# Vascular cell adhesion protein 1 (VCAM1) in Canis lupus

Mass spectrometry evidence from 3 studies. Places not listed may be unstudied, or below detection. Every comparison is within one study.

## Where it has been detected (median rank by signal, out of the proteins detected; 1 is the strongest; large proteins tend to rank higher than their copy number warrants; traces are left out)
- cerebrospinal fluid [rank 250 of 1000 (1 study)]
- endothelial colony-forming cells [rank 2500 of 7200 (1 study)]

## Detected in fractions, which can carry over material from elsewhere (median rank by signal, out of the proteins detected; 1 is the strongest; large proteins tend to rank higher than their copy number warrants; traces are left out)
- cerebrospinal fluid, SEC fraction 5 [rank 130 of 1200 (1 study)]
- cerebrospinal fluid, SEC fraction 4 [rank 190 of 1100 (1 study)]
- cerebrospinal fluid, depleted of abundant proteins [rank 220 of 1100 (1 study)]

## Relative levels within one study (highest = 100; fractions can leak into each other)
- fractions of cerebrospinal fluid: SEC fraction 5 100, SEC fraction 4 71, depleted of abundant proteins 44, whole 38, down to extracellular vesicles 17

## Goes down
- after splenectomy vs before splenectomy [albumin-depleted serum of dogs with precursor-targeted immune-mediated anemia]: 2.5x (n=4)

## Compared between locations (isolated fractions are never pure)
- SEC fraction 3 vs SEC fraction 4 [pooled cerebrospinal fluid from dogs]: 4.8x lower (n=3)
- SEC fraction 3 vs SEC fraction 5 [pooled cerebrospinal fluid from dogs]: 6.6x lower (n=3)